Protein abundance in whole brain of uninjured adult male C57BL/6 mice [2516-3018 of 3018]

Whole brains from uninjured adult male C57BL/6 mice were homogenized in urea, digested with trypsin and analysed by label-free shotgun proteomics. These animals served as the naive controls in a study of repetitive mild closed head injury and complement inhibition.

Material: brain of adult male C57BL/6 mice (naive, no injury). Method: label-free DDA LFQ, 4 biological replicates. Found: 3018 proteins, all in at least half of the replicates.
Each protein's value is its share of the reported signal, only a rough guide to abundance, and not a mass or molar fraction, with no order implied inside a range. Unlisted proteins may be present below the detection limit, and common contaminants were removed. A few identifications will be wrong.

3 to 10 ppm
Aarsd1 (Alanyl-tRNA editing protein Aarsd1); Abcb8 (Mitochondrial potassium channel ATP-binding subunit); Abcf1 (ATP-binding cassette sub-family F member 1); Abcg2 (Broad substrate specificity ATP-binding cassette transporter ABCG2); Abhd17b (Alpha/beta hydrolase domain-containing protein 17B); Acbd3 (Golgi resident protein GCP60); Ace (Angiotensin-converting enzyme); Acp6 (Lysophosphatidic acid phosphatase type 6); Acsf3 (Malonate--CoA ligase ACSF3, mitochondrial); Acss2 (Acetyl-coenzyme A synthetase, cytoplasmic); Adck1 (AarF domain-containing protein kinase 1); Adcy1 (Adenylate cyclase type 1); Adcyap1r1 (Pituitary adenylate cyclase-activating polypeptide type I receptor); Adgrl2 (Adhesion G protein-coupled receptor L2); Agap1 (Arf-GAP with GTPase, ANK repeat and PH domain-containing protein 1); Agpat4 (1-acyl-sn-glycerol-3-phosphate acyltransferase delta); Agpat5 (1-acyl-sn-glycerol-3-phosphate acyltransferase epsilon); Aifm3 (Apoptosis-inducing factor 3); Akt1 (RAC-alpha serine/threonine-protein kinase); Aldh18a1 (Delta-1-pyrroline-5-carboxylate synthase); Amer2 (APC membrane recruitment protein 2); Ankfy1 (Rabankyrin-5); Ap3m1 (AP-3 complex subunit mu-1); Apba1 (Amyloid-beta A4 precursor protein-binding family A member 1); Apba2 (Amyloid-beta A4 precursor protein-binding family A member 2); Apoa1 (Apolipoprotein A-I); Arfgap2 (ADP-ribosylation factor GTPase-activating protein 2); Arfgef1 (Brefeldin A-inhibited guanine nucleotide-exchange protein 1); Arhgap23 (Rho GTPase-activating protein 23); Arhgap39 (Rho GTPase-activating protein 39).
Arhgdib (Rho GDP-dissociation inhibitor 2); Arhgef12 (Rho guanine nucleotide exchange factor 12); Arih1 (E3 ubiquitin-protein ligase ARIH1); Arl15 (ADP-ribosylation factor-like protein 15); Arl2 (ADP-ribosylation factor-like protein 2); Asap2 (Arf-GAP with SH3 domain, ANK repeat and PH domain-containing protein 2); Aspscr1 (Tether containing UBX domain for GLUT4); Atg2b (Autophagy-related protein 2 homolog B); Atxn2l (Ataxin-2-like protein); Bax (Apoptosis regulator BAX); Bcap31 (B-cell receptor-associated protein 31); Bltp3b (Bridge-like lipid transfer protein family member 3B); Bpifa2 (BPI fold-containing family A member 2); C1qa (Complement C1q subcomponent subunit A); C2cd5 (C2 domain-containing protein 5); Cacnb1 (Voltage-dependent L-type calcium channel subunit beta-1); Cacnb3 (Voltage-dependent L-type calcium channel subunit beta-3); Cad (Multifunctional protein CAD); Calcoco1 (Calcium-binding and coiled-coil domain-containing protein 1); Camk1 (Calcium/calmodulin-dependent protein kinase type 1); Camk2n1 (Calcium/calmodulin-dependent protein kinase II inhibitor 1); Cavin1 (Caveolae-associated protein 1); Cd34 (Hematopoietic progenitor cell antigen CD34); Cdc42ep4 (Cdc42 effector protein 4); Cdc5l (Cell division cycle 5-like protein); Celf1 (CUGBP Elav-like family member 1); Celf4 (CUGBP Elav-like family member 4); Cfap36 (Cilia- and flagella-associated protein 36); Chd4 (Chromodomain-helicase-DNA-binding protein 4); Chkb (Choline/ethanolamine kinase).
Chmp2a (Charged multivesicular body protein 2a); Chmp5 (Charged multivesicular body protein 5); Clcn6 (H(+)/Cl(-) exchange transporter 6); Clpb (Mitochondrial disaggregase); Cnot1 (CCR4-NOT transcription complex subunit 1); Cntn4 (Contactin-4); Col1a1 (Collagen alpha-1(I) chain); Cope (Coatomer subunit epsilon); Coq6 (Ubiquinone biosynthesis monooxygenase COQ6, mitochondrial); Cox7a2l (Cytochrome c oxidase subunit 7A2-like, mitochondrial); Cpeb2/Cpeb3/Cpeb4 (Cytoplasmic polyadenylation element-binding protein 2); Cplx3 (Complexin-3); Cpne2 (Copine-2); Cpt1c (Palmitoyl thioesterase CPT1C); Crot (Peroxisomal carnitine O-octanoyltransferase); Cryzl2 (Quinone oxidoreductase-like protein 2); Csnk1a1 (Casein kinase I isoform alpha); Ctps1 (CTP synthase 1); Ctps2 (CTP synthase 2); Cuedc2 (CUE domain-containing protein 2); Dab2ip (Disabled homolog 2-interacting protein); Dap3 (Small ribosomal subunit protein mS29); Ddhd2 (Triacylglycerol hydrolase DDHD2); Ddi2 (Protein DDI1 homolog 2); Ddx19a (ATP-dependent RNA helicase DDX19A); Ddx3y (ATP-dependent RNA helicase DDX3Y); Ddx42 (ATP-dependent RNA helicase DDX42); Dgkq (Diacylglycerol kinase theta); Dgkz (Diacylglycerol kinase zeta); Dguok (Deoxyguanosine kinase, mitochondrial).
Dhdh (Trans-1,2-dihydrobenzene-1,2-diol dehydrogenase); Dhrs7b (Dehydrogenase/reductase SDR family member 7B); Diaph1 (Protein diaphanous homolog 1); Diaph2 (Protein diaphanous homolog 2); Dmac2l (ATP synthase subunit s, mitochondrial); Dnajb4 (DnaJ homolog subfamily B member 4); Dnal1 (Dynein axonemal light chain 1); Doc2a (Double C2-like domain-containing protein alpha); Dock9 (Dedicator of cytokinesis protein 9); Dpp7 (Dipeptidyl peptidase 2); Dpy30 (Protein dpy-30 homolog); Dr1 (Protein Dr1); Dtd1 (D-aminoacyl-tRNA deacylase 1); Efnb2 (Ephrin-B2); Eif1ax/Eif1a (Eukaryotic translation initiation factor 1A, X-chromosomal); Eif1b (Eukaryotic translation initiation factor 1b); Elavl2 (ELAV-like protein 2); Elmod1 (ELMO domain-containing protein 1); Elp2 (Elongator complex protein 2); Emc2 (ER membrane protein complex subunit 2); Emc3 (ER membrane protein complex subunit 3); Eps15 (Epidermal growth factor receptor substrate 15); Evl (Ena/VASP-like protein); F3 (Tissue factor); F8a1 (40-kDa huntingtin-associated protein); Fam114a2 (Protein FAM114A2); Fam120c (Constitutive coactivator of PPAR-gamma-like protein 2); Fam131b (Protein FAM131B); Fam169a (Soluble lamin-associated protein of 75 kDa); Fam234b (Protein FAM234B).
Fbxo22 (F-box only protein 22); Fgf1 (Fibroblast growth factor 1); Flii (Protein flightless-1 homolog); Flnb (Filamin-B); Fmnl2 (Formin-like protein 2); Fmr1 (Fragile X messenger ribonucleoprotein 1); Fntb (Protein farnesyltransferase subunit beta); Folh1 (Glutamate carboxypeptidase 2); Fto (Alpha-ketoglutarate-dependent dioxygenase FTO); Galk2 (N-acetylgalactosamine kinase); Gapvd1 (GTPase-activating protein and VPS9 domain-containing protein 1); Gba2 (Non-lysosomal glucosylceramidase); Gcat (2-amino-3-ketobutyrate coenzyme A ligase, mitochondrial); Gdpgp1 (GDP-D-glucose phosphorylase 1); Gfer (FAD-linked sulfhydryl oxidase ALR); Gfm1 (Elongation factor G, mitochondrial); Gfus (GDP-L-fucose synthase); Ggps1 (Geranylgeranyl pyrophosphate synthase); Gid8 (Glucose-induced degradation protein 8 homolog); Gipc1 (PDZ domain-containing protein GIPC1); Glb1 (Beta-galactosidase); Gldc (Glycine dehydrogenase (decarboxylating), mitochondrial); Golph3/Golph3l (Golgi phosphoprotein 3); Gpc4 (Glypican-4); Gpr37 (Prosaposin receptor GPR37); Gpt (Alanine aminotransferase 1); Grik2 (Glutamate receptor ionotropic, kainate 2); Grm1 (Metabotropic glutamate receptor 1); Grm7 (Metabotropic glutamate receptor 7); Gtpbp1 (GTP-binding protein 1).
Habp4 (Intracellular hyaluronan-binding protein 4); Hap1 (Huntingtin-associated protein 1); Hccs (Holocytochrome c-type synthase); Hcfc1 (Host cell factor 1); Hectd3 (E3 ubiquitin-protein ligase HECTD3); Herc4 (Probable E3 ubiquitin-protein ligase HERC4); Hexa (Beta-hexosaminidase subunit alpha); Higd1a (HIG1 domain family member 1A, mitochondrial); Homer2 (Homer protein homolog 2); Iba57 (Iron-sulfur cluster assembly factor IBA57, mitochondrial); Igbp1 (Immunoglobulin-binding protein 1); Inpp5j (Phosphatidylinositol 4,5-bisphosphate 5-phosphatase A); Jakmip3/Jakmip1 (Janus kinase and microtubule-interacting protein 3); Katnal1 (Katanin p60 ATPase-containing subunit A-like 1); Kcnab1 (Voltage-gated potassium channel subunit beta-1); Kcnb1 (Potassium voltage-gated channel subfamily B member 1); Kcnip2 (A-type potassium channel modulatory protein KCNIP2); Kcnip4 (Kv channel-interacting protein 4); Kcnj3 (G protein-activated inward rectifier potassium channel 1); Kif3b/Kif3c (Kinesin-like protein KIF3B); Klhl22 (Kelch-like protein 22); Ksr1 (Kinase suppressor of Ras 1); Lamtor5 (Ragulator complex protein LAMTOR5); Larp1 (La-related protein 1); Lcp1 (Plastin-2); Lman1 (Protein ERGIC-53); Lmtk3 (Serine/threonine-protein kinase LMTK3); Lrrc40 (Leucine-rich repeat-containing protein 40); Lsm8 (U6 snRNA-associated Sm-like protein LSm8); Luc7l2 (Putative RNA-binding protein Luc7-like 2).
Luc7l3 (Luc7-like protein 3); Lyrm4 (LYR motif-containing protein 4); Map7d1 (MAP7 domain-containing protein 1); Marchf5 (E3 ubiquitin-protein ligase MARCHF5); Mark3 (MAP/microtubule affinity-regulating kinase 3); Mbd3 (Methyl-CpG-binding domain protein 3); Mdga2 (MAM domain-containing glycosylphosphatidylinositol anchor protein 2); Mesd (LRP chaperone MESD); Mettl26 (Methyltransferase-like 26); Micu1 (Calcium uptake protein 1, mitochondrial); Mllt11 (Protein AF1q); Mlycd (Malonyl-CoA decarboxylase, mitochondrial); Mmgt1 (ER membrane protein complex subunit 5); Mon2 (Protein MON2 homolog); Mpdu1 (Mannose-P-dolichol utilization defect 1 protein); Mrpl4 (Large ribosomal subunit protein uL4m); Mrpl49 (Large ribosomal subunit protein mL49); Mrrf (Ribosome-recycling factor, mitochondrial); Msi2 (RNA-binding protein Musashi homolog 2); Mtatp6 (ATP synthase F(0) complex subunit a); Myadm (Myeloid-associated differentiation marker); Myl9 (Myosin regulatory light polypeptide 9); Naa15 (N-alpha-acetyltransferase 15, NatA auxiliary subunit); Nagk (N-acetyl-D-glucosamine kinase); Nap1l5 (Nucleosome assembly protein 1-like 5); Nck2 (Cytoplasmic protein NCK2); Neo1 (Neogenin); Nhlrc2 (NHL repeat-containing protein 2); Nme3 (Nucleoside diphosphate kinase 3); Nop58 (Nucleolar protein 58).
Npc1 (NPC intracellular cholesterol transporter 1); Nqo1 (NAD(P)H dehydrogenase [quinone] 1); Nqo2 (Ribosyldihydronicotinamide dehydrogenase [quinone]); Nrbp1 (Nuclear receptor-binding protein); Nrdc (Nardilysin); Nt5c2 (Cytosolic purine 5'-nucleotidase); Ntng2 (Netrin-G2); Ntrk3 (NT-3 growth factor receptor); Nudt5 (ADP-sugar pyrophosphatase); Nup155 (Nuclear pore complex protein Nup155); Osbpl10 (Oxysterol-binding protein-related protein 10); Osbpl6 (Oxysterol-binding protein-related protein 6); Otud6b (Deubiquitinase OTUD6B); P2ry12 (P2Y purinoceptor 12); Papss1 (Bifunctional 3'-phosphoadenosine 5'-phosphosulfate synthase 1); Pbdc1 (Protein PBDC1); Pcsk2 (Neuroendocrine convertase 2); Pde6d (Retinal rod rhodopsin-sensitive cGMP 3',5'-cyclic phosphodiesterase subunit delta); Pdlim5 (PDZ and LIM domain protein 5); Pgap1 (GPI inositol-deacylase); Pgm2 (Phosphopentomutase); Pgs1 (CDP-diacylglycerol--glycerol-3-phosphate 3-phosphatidyltransferase, mitochondrial); Phkb (Phosphorylase b kinase regulatory subunit beta); Pi4k2a (Phosphatidylinositol 4-kinase type 2-alpha); Pick1 (PRKCA-binding protein); Pik3c3 (Phosphatidylinositol 3-kinase catalytic subunit type 3); Pik3r1 (Phosphatidylinositol 3-kinase regulatory subunit alpha); Pik3r4 (Phosphoinositide 3-kinase regulatory subunit 4); Pitrm1 (Presequence protease, mitochondrial); Plekhb1 (Pleckstrin homology domain-containing family B member 1).
Plxnd1 (Plexin-D1); Pmch (Pro-MCH); Pmm2 (Phosphomannomutase 2); Pnpla8 (Calcium-independent phospholipase A2-gamma); Pnpt1 (Polyribonucleotide nucleotidyltransferase 1, mitochondrial); Ppil1 (Peptidyl-prolyl cis-trans isomerase-like 1); Ppm1b (Protein phosphatase 1B); Ppp6r3 (Serine/threonine-protein phosphatase 6 regulatory subunit 3); Pptc7 (Protein phosphatase PTC7 homolog); Prex1 (Phosphatidylinositol 3,4,5-trisphosphate-dependent Rac exchanger 1 protein); Prkag2 (5'-AMP-activated protein kinase subunit gamma-2); Prps2 (Ribose-phosphate pyrophosphokinase 2); Prrc1 (Protein PRRC1); Prrc2c (Protein PRRC2C); Prrt1 (Proline-rich transmembrane protein 1); Psme3 (Proteasome activator complex subunit 3); Ptbp1 (Polypyrimidine tract-binding protein 1); Ptrh2 (Peptidyl-tRNA hydrolase 2, mitochondrial); Pts (6-pyruvoyl tetrahydrobiopterin synthase); Rab11fip2 (Rab11 family-interacting protein 2); Rab15 (Ras-related protein Rab-15); Rab24 (Ras-related protein Rab-24); Rab27b (Ras-related protein Rab-27B); Rab4a (Ras-related protein Rab-4A); Rab9a (Ras-related protein Rab-9A); Ranbp3 (Ran-binding protein 3); Rasa3 (Ras GTPase-activating protein 3); Rasgrp2 (RAS guanyl-releasing protein 2); Rbbp7 (Histone-binding protein RBBP7); Rbfox2/Rbfox1 (RNA binding protein fox-1 homolog 2).
Reep1 (Receptor expression-enhancing protein 1); Rell2 (RELT-like protein 2); Rexo2 (Oligoribonuclease, mitochondrial); Rftn2 (Raftlin-2); Rgs7bp (Regulator of G-protein signaling 7-binding protein); Ric8a (Chaperone Ric-8A); Rilpl1 (RILP-like protein 1); Rims3 (Regulating synaptic membrane exocytosis protein 3); Rin1 (Ras and Rab interactor 1); Rlbp1 (Retinaldehyde-binding protein 1); Rmdn1 (Regulator of microtubule dynamics protein 1); Rnf126 (E3 ubiquitin-protein ligase RNF126); Rpl22l1 (Ribosomal protein eL22-like 1); Rpl26 (Large ribosomal subunit protein uL24); Rpl35a (Large ribosomal subunit protein eL33); Rpl36 (Large ribosomal subunit protein eL36); Rpl37a (Large ribosomal subunit protein eL43); RtcA (RNA 3'-terminal phosphate cyclase); Rundc3a (RUN domain-containing protein 3A); Sacs (Sacsin); Sardh (Sarcosine dehydrogenase, mitochondrial); Sarm1 (NAD(+) hydrolase SARM1); Sart3 (Spliceosome associated factor 3, U4/U6 recycling protein); Scn1a (Sodium channel protein type 1 subunit alpha); Sdhd (Succinate dehydrogenase [ubiquinone] cytochrome b small subunit, mitochondrial); Selenom (Selenoprotein M); Sema7a (Semaphorin-7A); Serinc1 (Serine incorporator 1); Serpina1c/Serpina1a/Serpina1d/… (Alpha-1-antitrypsin 1-3); Serpine2 (Glia-derived nexin).
Sestd1 (SEC14 domain and spectrin repeat-containing protein 1); Sez6l (Seizure 6-like protein); Sf3b4 (Splicing factor 3B subunit 4); Sh2d5 (SH2 domain-containing protein 5); Shc3 (SHC-transforming protein 3); Shisa4 (Protein shisa-4); Shmt2 (Serine hydroxymethyltransferase, mitochondrial); Shoc2 (Leucine-rich repeat protein SHOC-2); Slc12a6 (Solute carrier family 12 member 6); Slc16a1 (Monocarboxylate transporter 1); Slc23a2 (Solute carrier family 23 member 2); Slc25a10 (Mitochondrial dicarboxylate carrier); Slc2a13 (Proton myo-inositol cotransporter); Slc30a1 (Proton-coupled zinc antiporter SLC30A1); Slc30a9 (Proton-coupled zinc antiporter SLC30A9, mitochondrial); Slc39a6 (Zinc transporter ZIP6); Slc44a2 (Choline transporter-like protein 2); Slc4a3 (Anion exchange protein 3); Slc4a8 (Electroneutral sodium bicarbonate exchanger 1); Slmap (Sarcolemmal membrane-associated protein); Smap1 (Stromal membrane-associated protein 1); Snrpc (U1 small nuclear ribonucleoprotein C); Snrpf (Small nuclear ribonucleoprotein F); Sorcs2 (VPS10 domain-containing receptor SorCS2); Spart (Spartin); Spg7 (Mitochondrial inner membrane m-AAA protease component paraplegin); Spon1 (Spondin-1); Sqor (Sulfide:quinone oxidoreductase, mitochondrial); Srp14 (Signal recognition particle 14 kDa protein); Srrm2 (Serine/arginine repetitive matrix protein 2).
Ssbp1 (Single-stranded DNA-binding protein, mitochondrial); Ssr1 (Translocon-associated protein subunit alpha); Stambp (STAM-binding protein); Stim1 (Stromal interaction molecule 1); Stt3a (Dolichyl-diphosphooligosaccharide--protein glycosyltransferase subunit STT3A); Stum (Protein stum homolog); Suox (Sulfite oxidase, mitochondrial); Sypl1 (Synaptophysin-like protein 1); Syt5 (Synaptotagmin-5); Tacc1 (Transforming acidic coiled-coil-containing protein 1); Tbc1d15 (TBC1 domain family member 15); Tbcc (Tubulin-specific chaperone C); Tbcd (Tubulin-specific chaperone D); Tcea1 (Transcription elongation factor A protein 1); Tcp11l1 (T-complex protein 11-like protein 1); Tdrkh (Tudor and KH domain-containing protein); Tenm4 (Teneurin-4); Tgm2 (Protein-glutamine gamma-glutamyltransferase 2); Thrap3 (Thyroid hormone receptor-associated protein 3); Thumpd1 (THUMP domain-containing protein 1); Tial1 (Nucleolysin TIAR); Tiam2 (Rho guanine nucleotide exchange factor TIAM2); Tigar (Fructose-2,6-bisphosphatase TIGAR); Timm10b (Mitochondrial import inner membrane translocase subunit Tim10 B); Timm23 (Mitochondrial import inner membrane translocase subunit Tim23); Tm9sf3 (Transmembrane 9 superfamily member 3); Tmcc2 (Transmembrane and coiled-coil domains protein 2); Tmem11 (Transmembrane protein 11, mitochondrial); Tnc (Tenascin); Tomm40l (Mitochondrial import receptor subunit TOM40B).
Tpbg (Trophoblast glycoprotein); Tpd52l1 (Tumor protein D53); Tpm2 (Tropomyosin beta chain); Trappc1 (Trafficking protein particle complex subunit 1); Trappc11 (Trafficking protein particle complex subunit 11); Trappc4 (Trafficking protein particle complex subunit 4); Trappc5 (Trafficking protein particle complex subunit 5); Trim46 (Tripartite motif-containing protein 46); Trpv2 (Transient receptor potential cation channel subfamily V member 2); Tspan7 (Tetraspanin-7); Ttc1 (Tetratricopeptide repeat protein 1); Ttc9 (Tetratricopeptide repeat protein 9A); Ttc9b (Tetratricopeptide repeat protein 9B); Ttl (Tubulin--tyrosine ligase); Tusc2 (Tumor suppressor candidate 2); Txndc9 (Thioredoxin domain-containing protein 9); Uap1l1 (UDP-N-acetylhexosamine pyrophosphorylase-like protein 1); Ube3c (Ubiquitin-protein ligase E3C); Ube4a (Ubiquitin conjugation factor E4 A); Ublcp1 (Ubiquitin-like domain-containing CTD phosphatase 1); Ubxn4 (UBX domain-containing protein 4); Ufc1 (Ubiquitin-fold modifier-conjugating enzyme 1); Usp10 (Ubiquitin carboxyl-terminal hydrolase 10); Usp19 (Ubiquitin carboxyl-terminal hydrolase 19); Usp24 (Ubiquitin carboxyl-terminal hydrolase 24); Usp46/Usp12 (Ubiquitin carboxyl-terminal hydrolase 46); Vamp7 (Vesicle-associated membrane protein 7); Vcam1 (Vascular cell adhesion protein 1); Vps18 (Vacuolar protein sorting-associated protein 18 homolog); Vps25 (Vacuolar protein-sorting-associated protein 25).
Vps33a (Vacuolar protein sorting-associated protein 33A); Vps37b (Vacuolar protein sorting-associated protein 37B); Vps4b (Vacuolar protein sorting-associated protein 4B); Washc2 (WASH complex subunit 2); Washc4 (WASH complex subunit 4); Wdr41 (WD repeat-containing protein 41); Wnk1 (Serine/threonine-protein kinase WNK1); Zfr (Zinc finger RNA-binding protein); Zfyve1 (Zinc finger FYVE domain-containing protein 1); Zmpste24 (CAAX prenyl protease 1 homolog); Znf207 (BUB3-interacting and GLEBS motif-containing protein ZNF207); Zyx (Zyxin).

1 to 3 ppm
Acads (Short-chain specific acyl-CoA dehydrogenase, mitochondrial); Akt1s1 (Proline-rich AKT1 substrate 1); Aldh3b1 (Aldehyde dehydrogenase family 3 member B1); Ap3s2 (AP-3 complex subunit sigma-2); Arpin (Arpin); As3mt (Arsenite methyltransferase); Atat1 (Alpha-tubulin N-acetyltransferase 1); Atg16l1 (Autophagy-related protein 16-1); Babam1 (BRISC and BRCA1-A complex member 1); Bckdha (2-oxoisovalerate dehydrogenase subunit alpha, mitochondrial); Bclaf1 (Bcl-2-associated transcription factor 1); Brinp2 (BMP/retinoic acid-inducible neural-specific protein 2).
Cacna1b (Voltage-dependent N-type calcium channel subunit alpha-1B); Camsap2 (Calmodulin-regulated spectrin-associated protein 2); Cbs (Cystathionine beta-synthase); Ccar1 (Cell division cycle and apoptosis regulator protein 1); Ccz1 (Vacuolar fusion protein CCZ1 homolog); Cdkl5 (Cyclin-dependent kinase-like 5); Cherp (Calcium homeostasis endoplasmic reticulum protein); Cnnm1/Cnnm2 (Metal transporter CNNM1); Coa7 (Cytochrome c oxidase assembly factor 7); Commd7 (COMM domain-containing protein 7); Cpsf6 (Cleavage and polyadenylation specificity factor subunit 6); Cstf2 (Cleavage stimulation factor subunit 2).
Dcun1d2 (DCN1-like protein 2); Dhodh (Dihydroorotate dehydrogenase (quinone), mitochondrial); Dhx36 (ATP-dependent DNA/RNA helicase DHX36); Dkc1 (H/ACA ribonucleoprotein complex subunit DKC1); Dmwd (Dystrophia myotonica WD repeat-containing protein); Dock10 (Dedicator of cytokinesis protein 10); Drap1 (Dr1-associated corepressor); Drg1 (Developmentally-regulated GTP-binding protein 1); Ecsit (Evolutionarily conserved signaling intermediate in Toll pathway, mitochondrial); Edc4 (Enhancer of mRNA-decapping protein 4); Ehbp1 (EH domain-binding protein 1); Eif2b4 (Translation initiation factor eIF2B subunit delta).
Eif2b5 (Translation initiation factor eIF2B subunit epsilon); Elp3 (Elongator complex protein 3); Enpp5 (Ectonucleotide pyrophosphatase/phosphodiesterase family member 5); Erc1 (ELKS/Rab6-interacting/CAST family member 1); Erlin1 (Erlin-1); Fam171b (Protein FAM171B); Fbxo3 (F-box only protein 3); Gba1 (Lysosomal acid glucosylceramidase); Gmppa (Mannose-1-phosphate guanylyltransferase regulatory subunit alpha); Hecw2 (E3 ubiquitin-protein ligase HECW2); Hid1 (Protein HID1); Hmga1 (High mobility group protein HMG-I/HMG-Y).
Hmgb3 (High mobility group protein B3); Itgb1 (Integrin beta-1); Jup (Junction plakoglobin); Katnb1 (Katanin p80 WD40 repeat-containing subunit B1); Kcnd3 (A-type voltage-gated potassium channel KCND3); Kcnq2 (Potassium voltage-gated channel subfamily KQT member 2); Limch1 (LIM and calponin homology domains-containing protein 1); Lzts3 (Leucine zipper putative tumor suppressor 3); Mfsd6 (Major facilitator superfamily domain-containing protein 6); Mtfp1 (Mitochondrial fission process protein 1); Myg1 (MYG1 exonuclease); Nenf (Neudesin).
Nudt18 (8-oxo-dGDP phosphatase NUDT18); Ogfod1 (Prolyl 3-hydroxylase OGFOD1); Pacs2 (Phosphofurin acidic cluster sorting protein 2); Pacsin3 (Protein kinase C and casein kinase II substrate protein 3); Pcnp (PEST proteolytic signal-containing nuclear protein); Pdzd8 (PDZ domain-containing protein 8); Pex19 (Peroxisomal biogenesis factor 19); Pin4 (Peptidyl-prolyl cis-trans isomerase NIMA-interacting 4); Plppr3 (Phospholipid phosphatase-related protein type 3); Plxnc1 (Plexin-C1); Ppip5k1 (Inositol hexakisphosphate and diphosphoinositol-pentakisphosphate kinase 1); Ptpmt1 (Phosphatidylglycerophosphatase and protein-tyrosine phosphatase 1).
Rab30 (Ras-related protein Rab-30); Ralgapa1 (Ral GTPase-activating protein subunit alpha-1); Ranbp9 (Ran-binding protein 9); Sephs2 (Selenide, water dikinase 2); Skic8 (Superkiller complex protein 8); Slc22a23 (Solute carrier family 22 member 23); Slitrk1 (SLIT and NTRK-like protein 1); Smarca2 (SWI/SNF-related matrix-associated actin-dependent regulator of chromatin subfamily A member 2); Smarce1 (SWI/SNF-related matrix-associated actin-dependent regulator of chromatin subfamily E member 1); Spire1 (Protein spire homolog 1); Srprb (Signal recognition particle receptor subunit beta); Susd2 (Sushi domain-containing protein 2).
Tbrg4 (FAST kinase domain-containing protein 4); Tmed2 (Transmembrane emp24 domain-containing protein 2); Tmem132a (Transmembrane protein 132A); Tomm5 (Mitochondrial import receptor subunit TOM5 homolog); Tpmt (Thiopurine S-methyltransferase); Trappc12 (Trafficking protein particle complex subunit 12); Tsc1 (Hamartin); Ttc39b (Tetratricopeptide repeat protein 39B); Uap1 (UDP-N-acetylhexosamine pyrophosphorylase); Ube2r2 (Ubiquitin-conjugating enzyme E2 R2); Ube4b (Ubiquitin conjugation factor E4 B); Vps35l (VPS35 endosomal protein-sorting factor-like).
Vps36 (Vacuolar protein-sorting-associated protein 36); Vps8 (Vacuolar protein sorting-associated protein 8 homolog); Wdr26 (WD repeat-containing protein 26); Ythdf2 (YTH domain-containing family protein 2).

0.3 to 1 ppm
Myo1c (Unconventional myosin-Ic).